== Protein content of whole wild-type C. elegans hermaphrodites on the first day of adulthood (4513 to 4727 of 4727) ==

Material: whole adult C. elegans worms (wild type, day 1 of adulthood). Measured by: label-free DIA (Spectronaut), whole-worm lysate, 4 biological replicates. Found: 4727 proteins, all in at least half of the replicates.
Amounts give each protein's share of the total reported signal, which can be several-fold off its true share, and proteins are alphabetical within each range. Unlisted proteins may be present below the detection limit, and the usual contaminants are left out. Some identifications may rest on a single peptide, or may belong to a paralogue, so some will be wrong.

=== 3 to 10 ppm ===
Gene name,Protein name
3A339,3A339
acl-4,ACyLtransferase-like
afd-1,AFaDin (Actin filament binding protein) homolog
anat-1,AANAT (Arylalkylamine N-AcetylTransferase) homolog
asd-1,RNA-binding protein ASD-1
B0546.5,G_PROTEIN_RECEP_F1_2 domain-containing protein
C01B10.10,Carboxylesterase type B domain-containing protein
C01G5.9,Glycosyltransferase family 92 protein
C27F2.10,PCI domain-containing protein 2 homolog
cdh-4,Cadherin-4
ced-7,ABC transporter ced-7
ceeh-1,Epoxide hydrolase 1
CELE_D1069.3,COP9 signalosome complex subunit 3
CELE_D2045.8,BTB domain-containing protein
CELE_E01A2.5,Diphthine--ammonia ligase
CELE_F15B10.3,BTB domain-containing protein
CELE_F17C11.11,Uncharacterized protein
CELE_F23F1.4,DUF7753 domain-containing protein
CELE_F25D1.5,"DeHydrogenases, Short chain"
CELE_F35A5.2,Secreted protein
CELE_F35H10.6,Spindle and kinetochore-associated protein 2
CELE_F38A6.5,T20D4.11-like domain-containing protein
CELE_F42H11.1,Collagen triple helix repeat protein
CELE_F48C1.5,DET1- and DDB1-associated protein 1
CELE_F54E12.2,Transcription termination factor 2
CELE_F58E6.5,Major sperm protein
CELE_H14N18.4,Gamma-glutamyltranspeptidase 1
CELE_K03H1.7,Ovule protein
CELE_K09H9.2,Sister chromatid cohesion protein DCC1
CELE_K10D3.4,BPTI/Kunitz inhibitor domain-containing protein
CELE_M01G5.1,Casc1_N domain-containing protein
CELE_R105.1,Secreted protein
CELE_T05F1.9,F-box associated domain-containing protein
CELE_T07A9.10,Syntaxin-binding protein 1
CELE_T10B10.3,RUN domain-containing protein
CELE_T12B5.15,Secreted protein
CELE_T14B4.3,VWFA domain-containing protein
CELE_T23C6.4,Caprin-1_dimer domain-containing protein
CELE_T28H11.7,BAR domain-containing protein
CELE_W03G9.8,Mitotic spindle organiZing protein (MOZART) homolog
CELE_W09G3.8,Immediate early response 3-interacting protein 1
CELE_Y110A2AR.1,Receptor expression-enhancing protein
CELE_Y39B6A.10,Uncharacterized protein
CELE_Y48C3A.18,Threonylcarbamoyl-AMP synthase
CELE_Y48G10A.4,INTegrator complex Subunit homolog
CELE_Y55F3AR.1,Cytochrome OXidase assembly protein
CELE_Y57G11C.40,DUF19 domain-containing protein
CELE_Y66D12A.13,Major facilitator superfamily (MFS) profile domain-containing protein
CELE_Y73F4A.3,DOMON domain-containing protein
CELE_Y9C12A.1,Tumor protein p53-inducible protein 11
CELE_ZC449.8,Uncharacterized protein
cku-70,Caenorhabditis KU
clec-17,C-type LECtin
cogc-3,Conserved Oligomeric Golgi (COG) Component
col-20,COLlagen
cpsf-1,Probable cleavage and polyadenylation specificity factor subunit 1
cutc-1,Copper homeostasis protein cutC homolog
dcap-2,m7GpppN-mRNA hydrolase dcap-2
dpy-26,Condensin complex subunit dpy-26
edg-1,Protein edg-1
ergo-1,Piwi-like protein ergo-1
exc-9,Cysteine-rich protein 1
F10E9.4,Uncharacterized protein F10E9.4
fat-5,Delta(9)-fatty-acid desaturase fat-5
fbxa-6,F-box A protein
fut-6,"Alpha-(1,3)-fucosyltransferase fut-6"
gcc-1,Grip (GRIP) and Coiled-Coil domain containing protein related
gpa-16,Guanine nucleotide-binding protein alpha-16 subunit
gpch-1,G patch domain-containing protein 1 homolog
gpr-2/gpr-1,G-protein regulator 2
grl-20,GRound-Like (Grd related)
grl-23,GRound-Like (Grd related)
hcp-6,Condensin-2 complex subunit hcp-6
hpo-3,Chitin synthase
ipla-7,Intracelllar PhosphoLipase A family
let-526,ARID domain-containing protein
lig-1,DNA ligase 1
mdf-2,MAD (Yeast Mitosis arrest DeFicient) related
mtm-3,"Phosphatidylinositol-3,5-bisphosphate 3-phosphatase MTMR3"
nol-9,Polynucleotide 5'-hydroxyl-kinase nol-9
obr-1,Oxysterol-binding protein
orc-5,ORC (Origin Recognition Complex) subunit
pde-4,"Probable 3',5'-cyclic-AMP phosphodiesterase pde-4"
pes-4,Patterned Expression Site
pho-5,Putative acid phosphatase 5
piit-1,Protease Inhibitor I2 (Two)
ptc-1,Protein patched homolog 1
ptr-21,PaTched Related family
R10H1.1,Uncharacterized protein R10H1.1
ras-1,GTP binding protein
rbx-1,RING-box protein 1
ric-3,Resistance to inhibitors of cholinesterase protein 3
rme-6,Receptor-mediated endocytosis protein 6
rnf-121,E3 ubiquitin ligase rnf-121
sago-2,Piwi-like protein
sand-1,SAND endocytosis protein family
sdz-8,SKN-1 Dependent Zygotic transcript
sec-3,Exocyst complex component 1
seld-1,"Probable selenide, water dikinase"
seu-1,Protein seu-1
smg-6,Suppressor with Morphological effect on Genitalia
sqv-6,Xylosyltransferase sqv-6
svh-2,Tyrosine-protein kinase receptor svh-2
syx-18,t-SNARE coiled-coil homology domain-containing protein
tftc-3,Transcription Factor ThreeC subunit (GTF3C homolog)
tgt-2,Queuine tRNA-ribosyltransferase accessory subunit 2
timm-17B.1,Probable mitochondrial import inner membrane translocase subunit tim-17B.1
ugt-28,UDP-GlucuronosylTransferase
usp-50,Ubiquitin Specific Protease
xpc-1,XPC (Xeroderma Pigmentosum group C) DNA repair gene homolog

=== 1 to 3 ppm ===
Gene name,Protein
afmd-2,Alpha/beta hydrolase fold-3 domain-containing protein
atf-7,Transcription factor atf-7
attf-6,AT hook Transcription Factor family
B0261.8,Uncharacterized protein
B0410.3,Neuropeptide-Like Protein
brap-2,BRCA1-associated protein homolog 2
C05C12.5,Phosphoprotein
C05G5.2,WASH complex subunit FAM21
C07D10.5,PAP-associated domain-containing protein
C09F5.1,BRICHOS domain-containing protein C09F5.1
C14H10.2,JAKMIP_CC3 domain-containing protein
C52A10.2,Carboxylic ester hydrolase
CELE_D2005.4,TPR_REGION domain-containing protein
CELE_F07B7.2,Retrotransposon protein
CELE_F10G7.10,Uncharacterized protein
CELE_F13H8.5,Domain of unknown function DB domain-containing protein
CELE_F14B8.5,Protein kinase domain-containing protein
CELE_F23H11.4,Rho-GAP domain-containing protein
CELE_F25B4.7,ADP/ATP translocase
CELE_F26E4.2,Tnp_DDE_dom domain-containing protein
CELE_F52B11.5,FTH domain-containing protein
CELE_F58B3.7,Splicing factor 45
CELE_H28G03.2,WW domain-binding protein 11
CELE_K01G5.9,TASPase homolog
CELE_K02C4.5,FCH domain-containing protein
CELE_K02F6.7,Tudor domain-containing protein
CELE_T06F4.1,Uncharacterized protein
CELE_T10C6.6,Major facilitator superfamily (MFS) profile domain-containing protein
CELE_T12B3.4,MOB kinase activator-like 3
CELE_T16G12.3,Nuclear receptor corepressor 2
CELE_T19B10.5,PDZ domain-containing protein
CELE_W05H12.1,Activin_recp domain-containing protein
CELE_W09C5.7,SAC domain-containing protein
CELE_Y24F12A.1,Deoxyribonuclease TATDN2
CELE_Y42A5A.5,LYR motif-containing protein 5
CELE_Y45F10B.3,RNA-binding protein
CELE_Y53C10A.6,Uncharacterized protein
CELE_Y53G8AM.5,DUF19 domain-containing protein
CELE_Y60C6A.2,Venom protein
CELE_Y62E10A.20,Tim44-like domain-containing protein
CELE_Y6D1A.1,Ribonuclease H
CELE_Y6E2A.4,SUN domain-containing protein
CELE_Y75B8A.19,RING-type E3 ubiquitin transferase
CELE_ZK524.4,SNF-related serine/threonine-protein kinase
CELE_ZK863.8,UPAR/Ly6 domain-containing protein
ctl-3,Catalase
cyp-35a2,CYtochrome P450 family
dhhc-8,Palmitoyltransferase
EEED8.3,Uncharacterized protein EEED8.3
era-1,Embryonic mRna (mRNA) Anterior
glb-17,GLoBin related
gmn-1,Geminin homolog
his-40,Histone H3
hpl-1,Chromobox protein homolog hpl-1
hsp-12.6,Heat Shock Protein
ida-1,Receptor-type tyrosine-protein phosphatase-like ida-1
kbp-3,Kinetochore-binding protein 3
lgg-2,Protein lgg-2
maa-1,Membrane Associated Acyl-CoA binding protein
moc-3,Adenylyltransferase and sulfurtransferase MOCS3
mon-2,Monensin-resistant homolog 2
mre-11,Double-strand break repair protein mre-11
mtre-1,Uncharacterized protein mtre-1
mtrf-1L,"Probable peptide chain release factor 1, mitochondrial"
nhx-4,Sodium/hydrogen exchanger
nspc-15,"Nematode Specific Peptide family, group C"
oaz-1,Ornithine decarboxylase antizyme
pfut-1,GDP-fucose protein O-fucosyltransferase 1
pgrn-1,ProGRaNulin homolog
prx-11,PeRoXisome assembly factor
rad-50,DNA repair protein rad-50
rbbp-5,Retinoblastoma-binding protein homolog 5
rbc-2,RaBConnectin related
rep-1,Rab proteins geranylgeranyltransferase component A 1
sec-5,Exocyst complex component 2
sir-2.1,NAD-dependent protein deacetylase sir-2.1
src-1,Tyrosine protein-kinase src-1
tofu-5,Twenty One u-rna (21U-RNA) biogenesis Fouled Up
ugt-60,Putative UDP-glucuronosyltransferase ugt-60

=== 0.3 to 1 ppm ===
Gene name,Protein name
algn-11,"GDP-Man:Man(3)GlcNAc(2)-PP-Dol alpha-1,2-mannosyltransferase"
asp-12,ASpartyl Protease
C15C6.3,YTH domain-containing protein
CELE_D1005.2,UTP--glucose-1-phosphate uridylyltransferase
CELE_D2030.11,Centromere/kinetochore protein zw10 homolog
CELE_F36A2.9,SGNH_hydro domain-containing protein
CELE_T22C1.4,Ctf8
CELE_Y55F3BR.1,ATP-dependent RNA helicase DDX1
CELE_ZK1193.3,Uncharacterized protein
clec-61,C-type LECtin
cnep-1,CTD nuclear envelope phosphatase 1 homolog
cup-5,Polycystin cation channel PKD1/PKD2 domain-containing protein
hsf-1,Heat shock transcription factor hsf-1
ipla-3,Intracelllar PhosphoLipase A family
scl-12,SCP-Like extracellular protein
ugt-33,UDP-GlucuronosylTransferase

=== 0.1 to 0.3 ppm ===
Gene name,Protein
C15B12.1,Putative sarcosine oxidase
cdc-6,Cell Division Cycle related
CELE_Y25C1A.14,Uncharacterized protein
CELE_Y6B3B.9,C2H2-type domain-containing protein
glt-4,Putative sodium-dependent excitatory amino acid transporter glt-4
mlc-6,Myosin Light Chain

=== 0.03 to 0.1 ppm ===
Gene,Protein name
CELE_R08C7.8,Serine/threonine-protein phosphatase

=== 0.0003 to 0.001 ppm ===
Gene,Protein name
C04G2.2,non-specific serine/threonine protein kinase
CELE_ZK355.3,DUF2547 family protein
gip-1,Gamma-tubulin complex component